Caenorhabditis elegans Esterase cest-33 (cest-33)

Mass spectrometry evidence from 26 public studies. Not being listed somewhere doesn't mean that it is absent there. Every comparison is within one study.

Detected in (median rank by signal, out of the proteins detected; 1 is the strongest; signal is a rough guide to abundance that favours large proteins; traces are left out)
• L4 larva  #1400 of 6000 (1 study)
• gravid adult  #1000 of 3400 (1 study)
• whole animal  #1300 of 4700 (4 studies, 540 to 1600)
• whole body  #1400 of 5100 (8 studies, middle half 860 to 1800)
• dauer larva  #1200 of 3100 (1 study)
• larva  #1300 of 3300 (1 study)
• whole organism  #1700 of 4100 (6 studies, 1200 to 2500)
• young adult  #1900 of 5200 (2 studies, 940 to 2800)
• gonad  #1500 of 2500 (1 study)

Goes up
• added Sip1 vs no added chaperone [insoluble fraction of lysate from non-synchronized hsp-17 deletion Caenorhabditis elegans heated at 37 °C]: 2.3x (n=4)

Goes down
• adult day 10 vs adult day 5 [single whole adult Caenorhabditis elegans worms]: 1.6x (n=10)
• day 6 vs day 0, wild type [insoluble protein aggregates from Caenorhabditis elegans]: 2.1x (n=3)
• day 5 vs day 1 of adulthood, wild type [whole adult C. elegans worms]: 1.8x (n=4)
• 200 µg/mL silica nanoparticles vs water mock control [whole 4-day-old adult Caenorhabditis elegans EG1285 unc-47p::GFP GABAergic reporter worms]: 1.6x (n=6)